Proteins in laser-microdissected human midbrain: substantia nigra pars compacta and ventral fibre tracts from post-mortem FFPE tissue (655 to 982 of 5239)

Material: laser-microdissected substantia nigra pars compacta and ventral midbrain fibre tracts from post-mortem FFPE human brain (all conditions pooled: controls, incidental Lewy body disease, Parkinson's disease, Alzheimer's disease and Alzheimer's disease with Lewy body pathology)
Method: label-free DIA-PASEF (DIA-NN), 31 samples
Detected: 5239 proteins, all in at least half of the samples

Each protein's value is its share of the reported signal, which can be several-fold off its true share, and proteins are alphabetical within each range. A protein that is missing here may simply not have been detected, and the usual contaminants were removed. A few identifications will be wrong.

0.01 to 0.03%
gene	protein_id	name
A2M	P01023	Alpha-2-macroglobulin
AAK1	Q2M2I8	AP2-associated protein kinase 1
AARS1	P49588	Alanine--tRNA ligase, cytoplasmic
ACAA1	P09110	3-ketoacyl-CoA thiolase, peroxisomal
ACAA2	P42765	3-ketoacyl-CoA thiolase, mitochondrial
ACADL	P28330	Long-chain specific acyl-CoA dehydrogenase, mitochondrial
ACADM	P11310	Medium-chain specific acyl-CoA dehydrogenase, mitochondrial
ACADVL	P49748	Very long-chain specific acyl-CoA dehydrogenase, mitochondrial
ACAT2	Q9BWD1	Acetyl-CoA acetyltransferase, cytosolic
ACLY	P53396	ATP-citrate synthase
ACOT13	Q9NPJ3	Acyl-coenzyme A thioesterase 13
ACTR3	P61158	Actin-related protein 3
ADH5	P11766	Alcohol dehydrogenase class-3
AFG3L2	Q9Y4W6	Mitochondrial inner membrane m-AAA protease component AFG3L2
AHSA1	O95433	Activator of 90 kDa heat shock protein ATPase homolog 1
AIP	O00170	AH receptor-interacting protein
AKR1A1	P14550	Aldo-keto reductase family 1 member A1
ALCAM	Q13740	CD166 antigen
AMPD2	Q01433	AMP deaminase 2
AMPH	P49418	Amphiphysin
ANXA11	P50995	Annexin A11
ANXA2	P07355	Annexin A2
ANXA3	P12429	Annexin A3
ANXA7	P20073	Annexin A7
AP1G1	O43747	AP-1 complex subunit gamma-1
AP2S1	P53680	AP-2 complex subunit sigma
APEH	P13798	Acylamino-acid-releasing enzyme
APOE	P02649	Apolipoprotein E
ARF4	P18085	ADP-ribosylation factor 4
ARF6	P62330	ADP-ribosylation factor 6
ARL2	P36404	ADP-ribosylation factor-like protein 2
ARL8A	Q96BM9	ADP-ribosylation factor-like protein 8A
ARL8B	Q9NVJ2	ADP-ribosylation factor-like protein 8B
ARPC2	O15144	Actin-related protein 2/3 complex subunit 2
ARR3	P36575	Arrestin-C
ARRB1	P49407	Beta-arrestin-1
ASRGL1	Q7L266	Isoaspartyl peptidase/L-asparaginase
ATL1	Q8WXF7	Atlastin-1
ATP2B1	P20020	Plasma membrane calcium-transporting ATPase 1
ATP4A	P20648	Potassium-transporting ATPase alpha chain 1
ATP6V1F	Q16864	V-type proton ATPase subunit F
ATP8A1	Q9Y2Q0	Phospholipid-transporting ATPase IA
AUH	Q13825	Methylglutaconyl-CoA hydratase, mitochondrial
BAG6	P46379	Large proline-rich protein BAG6
BDH1	Q02338	D-beta-hydroxybutyrate dehydrogenase, mitochondrial
BLMH	Q13867	Bleomycin hydrolase
CAB39	Q9Y376	Calcium-binding protein 39
CACYBP	Q9HB71	Calcyclin-binding protein
CALB1	P05937	Calbindin
CALR	P27797	Calreticulin
CAMK2G	Q13555	Calcium/calmodulin-dependent protein kinase type II subunit gamma
CAPNS1	P04632	Calpain small subunit 1
CAPS	Q13938	Calcyphosin
CAPZA2	P47755	F-actin-capping protein subunit alpha-2
CARNS1	A5YM72	Carnosine synthase 1
CARS1	P49589	Cysteine--tRNA ligase, cytoplasmic
CCT5	P48643	T-complex protein 1 subunit epsilon
CCT7	Q99832	T-complex protein 1 subunit eta
CDC37	Q16543	Hsp90 co-chaperone Cdc37
CHP1	Q99653	Calcineurin B homologous protein 1
CISD1	Q9NZ45	CDGSH iron-sulfur domain-containing protein 1
CNTN2	Q02246	Contactin-2
COPA	P53621	Coatomer subunit alpha
COPS3	Q9UNS2	COP9 signalosome complex subunit 3
COPS4	Q9BT78	COP9 signalosome complex subunit 4
CORO1B	Q9BR76	Coronin-1B
COX6B1	P14854	Cytochrome c oxidase subunit 6B1
COX6C	P09669	Cytochrome c oxidase subunit 6C
CPNE3	O75131	Copine-3
CRAT	P43155	Carnitine O-acetyltransferase
CRKL	P46109	Crk-like protein
CRYL1	Q9Y2S2	Lambda-crystallin homolog
CSE1L	P55060	Exportin-2
CTNNB1	P35222	Catenin beta-1
CUL4B	Q13620	Cullin-4B
CYB5B	O43169	Cytochrome b5 type B
CYFIP1	Q7L576	Cytoplasmic FMR1-interacting protein 1
CYFIP2	Q96F07	Cytoplasmic FMR1-interacting protein 2
CYTH1	Q15438	Cytohesin-1
DCTN3	O75935	Dynactin subunit 3
DDAH2	O95865	Putative hydrolase DDAH2
DDB1	Q16531	DNA damage-binding protein 1
DDX1	Q92499	ATP-dependent RNA helicase DDX1
DDX17	Q92841	Probable ATP-dependent RNA helicase DDX17
DDX6	P26196	Probable ATP-dependent RNA helicase DDX6
DECR1	Q16698	2,4-dienoyl-CoA reductase [(3E)-enoyl-CoA-producing], mitochondrial
DIRAS2	Q96HU8	GTP-binding protein Di-Ras2
DLAT	P10515	Dihydrolipoyllysine-residue acetyltransferase component of pyruvate dehydrogenase complex, mitochondrial
DNAJA2	O60884	DnaJ homolog subfamily A member 2
DNAJB2	P25686	DnaJ homolog subfamily B member 2
DNAJC6	O75061	Auxilin
DPP6	P42658	A-type potassium channel modulatory protein DPP6
DTD1	Q8TEA8	D-aminoacyl-tRNA deacylase 1
DYNC1LI2	O43237	Cytoplasmic dynein 1 light intermediate chain 2
ECH1	Q13011	Delta(3,5)-Delta(2,4)-dienoyl-CoA isomerase, mitochondrial
ECHS1	P30084	Enoyl-CoA hydratase, mitochondrial
EEF1D	P29692	Elongation factor 1-delta
EIF4B	P23588	Eukaryotic translation initiation factor 4B
EIF4H	Q15056	Eukaryotic translation initiation factor 4H
EIF5	P55010	Eukaryotic translation initiation factor 5
EIPR1	Q53HC9	EARP and GARP complex-interacting protein 1
ELMO1	Q92556	Engulfment and cell motility protein 1
ESD	P10768	S-formylglutathione hydrolase
EZR	P15311	Ezrin
FAHD2A	Q96GK7	Oxaloacetate tautomerase FAHD2A, mitochondrial
FARSB	Q9NSD9	Phenylalanine--tRNA ligase beta subunit
FASN	P49327	Fatty acid synthase
FDPS	P14324	Farnesyl pyrophosphate synthase
FGG	P02679	Fibrinogen gamma chain
FHL1	Q13642	Four and a half LIM domains protein 1
FIS1	Q9Y3D6	Mitochondrial fission 1 protein
FKBP2	P26885	Peptidyl-prolyl cis-trans isomerase FKBP2
FKBP4	Q02790	Peptidyl-prolyl cis-trans isomerase FKBP4
FLNA	P21333	Filamin-A
FLOT1	O75955	Flotillin-1
FMNL2	Q96PY5	Formin-like protein 2
FN3K	Q9H479	Fructosamine-3-kinase
FYN	P06241	Tyrosine-protein kinase Fyn
G6PD	P11413	Glucose-6-phosphate 1-dehydrogenase
GABARAPL2	P60520	Gamma-aminobutyric acid receptor-associated protein-like 2
GANAB	Q14697	Neutral alpha-glucosidase AB
GARS1	P41250	Glycine--tRNA ligase
GLOD4	Q9HC38	Glyoxalase domain-containing protein 4
GLTP	Q9NZD2	Glycolipid transfer protein
GNAI3	P08754	Guanine nucleotide-binding protein G(i) subunit alpha-3
GNAL	P38405	Guanine nucleotide-binding protein G(olf) subunit alpha
GNAZ	P19086	Guanine nucleotide-binding protein G(z) subunit alpha
GNL1	P36915	Guanine nucleotide-binding protein-like 1
GPD2	P43304	Glycerol-3-phosphate dehydrogenase, mitochondrial
GPM6B	Q13491	Neuronal membrane glycoprotein M6-b
GRB2	P62993	Growth factor receptor-bound protein 2
GSS	P48637	Glutathione synthetase
GYG1	P46976	Glycogenin-1
GYS1	P13807	Glycogen [starch] synthase, muscle
H1-0	P07305	Histone H1.0
H2AZ1/H2AZ2	P0C0S5	Histone H2A.Z
HAGH	Q16775	Hydroxyacylglutathione hydrolase, mitochondrial
HARS1	P12081	Histidine--tRNA ligase, cytoplasmic
HLA-A	P04439	HLA class I histocompatibility antigen, A alpha chain
HNRNPA3	P51991	Heterogeneous nuclear ribonucleoprotein A3
HNRNPC	P07910	Heterogeneous nuclear ribonucleoproteins C1/C2
HNRNPM	P52272	Heterogeneous nuclear ribonucleoprotein M
HNRNPR	O43390	Heterogeneous nuclear ribonucleoprotein R
HNRNPU	Q00839	Heterogeneous nuclear ribonucleoprotein U
HRAS	P01112	GTPase HRas
HSD17B10	Q99714	3-hydroxyacyl-CoA dehydrogenase type-2
HSD17B12	Q53GQ0	Very-long-chain 3-oxoacyl-CoA reductase
HSD17B4	P51659	Peroxisomal multifunctional enzyme type 2
HSDL2	Q6YN16	Hydroxysteroid dehydrogenase-like protein 2
HSPA4L	O95757	Heat shock 70 kDa protein 4L
IMPA1	P29218	Inositol monophosphatase 1
IRGQ	Q8WZA9	Immunity-related GTPase family Q protein
IVD	P26440	Isovaleryl-CoA dehydrogenase, mitochondrial
KIF1A	Q12756	Kinesin-like protein KIF1A
KIF2A	O00139	Kinesin-like protein KIF2A
KIF5C	O60282	Kinesin heavy chain isoform 5C
KLC1	Q07866	Kinesin light chain 1
LAMB2	P55268	Laminin subunit beta-2
LAMTOR3	Q9UHA4	Ragulator complex protein LAMTOR3
LASP1	Q14847	LIM and SH3 domain protein 1
LGI1	O95970	Leucine-rich glioma-inactivated protein 1
LHPP	Q9H008	Phospholysine phosphohistidine inorganic pyrophosphate phosphatase
LMNB2	Q03252	Lamin-B2
LRPPRC	P42704	Leucine-rich PPR motif-containing protein, mitochondrial
LRRC47	Q8N1G4	Leucine-rich repeat-containing protein 47
MACROH2A1	O75367	Core histone macro-H2A.1
MAP2K2	P36507	Dual specificity mitogen-activated protein kinase kinase 2
MAPK10	P53779	Mitogen-activated protein kinase 10
MAPK8IP3	Q9UPT6	C-Jun-amino-terminal kinase-interacting protein 3
MAPRE1	Q15691	Microtubule-associated protein RP/EB family member 1
MAT2A	P31153	S-adenosylmethionine synthase isoform type-2
MAT2B	Q9NZL9	Methionine adenosyltransferase 2 subunit beta
MBLAC2	Q68D91	Acyl-coenzyme A thioesterase MBLAC2
ME1	P48163	NADP-dependent malic enzyme
ME2	P23368	NAD-dependent malic enzyme, mitochondrial
ME3	Q16798	NADP-dependent malic enzyme, mitochondrial
MFF	Q9GZY8	Mitochondrial fission factor
MLC1	Q15049	Membrane protein MLC1
MPI	P34949	Mannose-6-phosphate isomerase
MT-ND5	P03915	NADH-ubiquinone oxidoreductase chain 5
MTCH1	Q9NZJ7	Mitochondrial carrier homolog 1
MTCH2	Q9Y6C9	Mitochondrial carrier homolog 2
MVP	Q14764	Major vault protein
MYH14	Q7Z406	Myosin-14
MYL9	P24844	Myosin regulatory light polypeptide 9
NADK2	Q4G0N4	NAD kinase 2, mitochondrial
NAP1L1	P55209	Nucleosome assembly protein 1-like 1
NARS1	O43776	Asparagine--tRNA ligase, cytoplasmic
NDRG1	Q92597	Protein NDRG1
NDRG4	Q9ULP0	Protein NDRG4
NDUFA12	Q9UI09	NADH dehydrogenase [ubiquinone] 1 alpha subcomplex subunit 12
NDUFB8	O95169	NADH dehydrogenase [ubiquinone] 1 beta subcomplex subunit 8, mitochondrial
NDUFB9	Q9Y6M9	NADH dehydrogenase [ubiquinone] 1 beta subcomplex subunit 9
NENF	Q9UMX5	Neudesin
NINJ2	Q9NZG7	Ninjurin-2
NIT2	Q9NQR4	Omega-amidase NIT2
NNT	Q13423	NAD(P) transhydrogenase, mitochondrial
NPTN	Q9Y639	Neuroplastin
NQO1	P15559	NAD(P)H dehydrogenase [quinone] 1
NQO2	P16083	Ribosyldihydronicotinamide dehydrogenase [quinone]
NTM	Q9P121	Neurotrimin
NUDT3	O95989	Diphosphoinositol polyphosphate phosphohydrolase 1
NUTF2	P61970	Nuclear transport factor 2
OPA1	O60313	Dynamin-like GTPase OPA1, mitochondrial
OXSR1	O95747	Serine/threonine-protein kinase OSR1
PABPC1	P11940	Polyadenylate-binding protein 1
PACS1	Q6VY07	Phosphofurin acidic cluster sorting protein 1
PAK1	Q13153	Serine/threonine-protein kinase PAK 1
PAK3	O75914	Serine/threonine-protein kinase PAK 3
PBXIP1	Q96AQ6	Pre-B-cell leukemia transcription factor-interacting protein 1
PCBP1	Q15365	Poly(rC)-binding protein 1
PCBP2	Q15366	Poly(rC)-binding protein 2
PCYT2	Q99447	Ethanolamine-phosphate cytidylyltransferase
PDCD6	O75340	Programmed cell death protein 6
PDCD6IP	Q8WUM4	Programmed cell death 6-interacting protein
PDE10A	Q9Y233	cAMP and cAMP-inhibited cGMP 3',5'-cyclic phosphodiesterase 10A
PDE1C	Q14123	Dual specificity calcium/calmodulin-dependent 3',5'-cyclic nucleotide phosphodiesterase 1C
PDE2A	O00408	cGMP-dependent 3',5'-cyclic phosphodiesterase
PDIA6	Q15084	Protein disulfide-isomerase A6
PDXP	Q96GD0	Chronophin
PEF1	Q9UBV8	Peflin
PEX5L	Q8IYB4	PEX5-related protein
PHF24	Q9UPV7	PHD finger protein 24
PHYHIP	Q92561	Phytanoyl-CoA hydroxylase-interacting protein
PLLP	Q9Y342	Plasmolipin
PMVK	Q15126	Phosphomevalonate kinase
PPP1CA	P62136	Serine/threonine-protein phosphatase PP1-alpha catalytic subunit
PPP1CB	P62140	Serine/threonine-protein phosphatase PP1-beta catalytic subunit
PPP1R1B	Q9UD71	Protein phosphatase 1 regulatory subunit 1B
PPP2R5D	Q14738	Serine/threonine-protein phosphatase 2A 56 kDa regulatory subunit delta isoform
PPP3CB	P16298	Serine/threonine-protein phosphatase 2B catalytic subunit beta isoform
PPP3R1	P63098	Calcineurin subunit B type 1
PPT1	P50897	Palmitoyl-protein thioesterase 1
PREP	P48147	Prolyl endopeptidase
PRKAR1A	P10644	cAMP-dependent protein kinase type I-alpha regulatory subunit
PRKCA	P17252	Protein kinase C alpha type
PRNP	P04156	Major prion protein
PRXL2A	Q9BRX8	Peroxiredoxin-like 2A
PSMA4	P25789	Proteasome subunit alpha type-4
PSMA5	P28066	Proteasome subunit alpha type-5
PSMA6	P60900	Proteasome subunit alpha type-6
PSMA7	O14818	Proteasome subunit alpha type-7
PSMB4	P28070	Proteasome subunit beta type-4
PSMB6	P28072	Proteasome subunit beta type-6
PSMD2	Q13200	26S proteasome non-ATPase regulatory subunit 2
PTGR1	Q14914	Prostaglandin reductase 1
PTPN11	Q06124	Tyrosine-protein phosphatase non-receptor type 11
PVALB	P20472	Parvalbumin alpha
QKI	Q96PU8	KH domain-containing RNA-binding protein QKI
RAB1B	Q9H0U4	Ras-related protein Rab-1B
RAB4B	P61018	Ras-related protein Rab-4B
RACK1	P63244	Small ribosomal subunit protein RACK1
RAD23B	P54727	UV excision repair protein RAD23 homolog B
RAP2A	P10114	Ras-related protein Rap-2a
RBP1	P09455	Retinol-binding protein 1
RDX	P35241	Radixin
RFC5	P40937	Replication factor C subunit 5
RGN	Q15493	Regucalcin
RPL13A	P40429	Large ribosomal subunit protein uL13
RPL23A	P62750	Large ribosomal subunit protein uL23
RPL27A	P46776	Large ribosomal subunit protein uL15
RPL35A	P18077	Large ribosomal subunit protein eL33
RPL7	P18124	Large ribosomal subunit protein uL30
RPLP2	P05387	Large ribosomal subunit protein P2
RPS10	P46783	Small ribosomal subunit protein eS10
RPS20	P60866	Small ribosomal subunit protein uS10
RPS6	P62753	Small ribosomal subunit protein eS6
RUVBL1	Q9Y265	RuvB-like 1
S100A8	P05109	Protein S100-A8
S100A9	P06702	Protein S100-A9
SACM1L	Q9NTJ5	Phosphatidylinositol-3-phosphatase SAC1
SAMM50	Q9Y512	Sorting and assembly machinery component 50 homolog
SCCPDH	Q8NBX0	Saccharopine dehydrogenase-like oxidoreductase
SEC14L2	O76054	SEC14-like protein 2
SEPTIN3	Q9UH03	Neuronal-specific septin-3
SERPINA1	P01009	Alpha-1-antitrypsin
SERPINA3	P01011	Alpha-1-antichymotrypsin
SFPQ	P23246	Splicing factor, proline- and glutamine-rich
SFXN3	Q9BWM7	Sideroflexin-3
SLC14A1	Q13336	Urea transporter 1
SLC25A6	P12236	ADP/ATP translocase 3
SNCA	P37840	Alpha-synuclein
SND1	Q7KZF4	Staphylococcal nuclease domain-containing protein 1
SNRPB	P14678	Small nuclear ribonucleoprotein-associated proteins B and B'
SNRPD3	P62318	Small nuclear ribonucleoprotein Sm D3
SNTB1	Q13884	Beta-1-syntrophin
SORD	Q00796	Sorbitol dehydrogenase
SRM	P19623	Spermidine synthase
SSBP1	Q04837	Single-stranded DNA-binding protein, mitochondrial
STMN2	Q93045	Stathmin-2
STOM	P27105	Stomatin
STX12	Q86Y82	Syntaxin-12
STX1A	Q16623	Syntaxin-1A
STX7	O15400	Syntaxin-7
STXBP6	Q8NFX7	Syntaxin-binding protein 6
SULT4A1	Q9BR01	Sulfotransferase 4A1
SYP	P08247	Synaptophysin
TAGLN2	P37802	Transgelin-2
TBC1D30	Q9Y2I9	TBC1 domain family member 30
TIMM21	Q9BVV7	Mitochondrial import inner membrane translocase subunit Tim21
TMEM33	P57088	Transmembrane protein 33
TMT1A	Q9H8H3	Thiol S-methyltransferase TMT1A
TOMM70	O94826	Mitochondrial import receptor subunit TOM70
TPD52L2	O43399	Tumor protein D54
TPPP3	Q9BW30	Tubulin polymerization-promoting protein family member 3
TPT1	P13693	Translationally-controlled tumor protein
TST	Q16762	Thiosulfate sulfurtransferase
TUBA8	Q9NY65	Tubulin alpha-8 chain
TXNDC17	Q9BRA2	Thioredoxin domain-containing protein 17
TXNRD1	Q16881	Thioredoxin reductase 1, cytoplasmic
UBE2L3	P68036	Ubiquitin-conjugating enzyme E2 L3
UBE2M	P61081	NEDD8-conjugating enzyme Ubc12
UGP2	Q16851	UTP--glucose-1-phosphate uridylyltransferase
ULK3	Q6PHR2	Serine/threonine-protein kinase ULK3
UQCR10	Q9UDW1	Cytochrome b-c1 complex subunit 9
UQCRQ	O14949	Cytochrome b-c1 complex subunit 8
USO1	O60763	General vesicular transport factor p115
USP12	O75317	Ubiquitin carboxyl-terminal hydrolase 12
USP14	P54578	Ubiquitin carboxyl-terminal hydrolase 14
VPS26A	O75436	Vacuolar protein sorting-associated protein 26A
VPS26B	Q4G0F5	Vacuolar protein sorting-associated protein 26B
VWA5A	O00534	von Willebrand factor A domain-containing protein 5A
WBP2	Q969T9	WW domain-binding protein 2
WFS1	O76024	Wolframin
XRCC5	P13010	X-ray repair cross-complementing protein 5
YARS1	P54577	Tyrosine--tRNA ligase, cytoplasmic
YKT6	O15498	Synaptobrevin homolog YKT6
ZER1	Q7Z7L7	Protein zer-1 homolog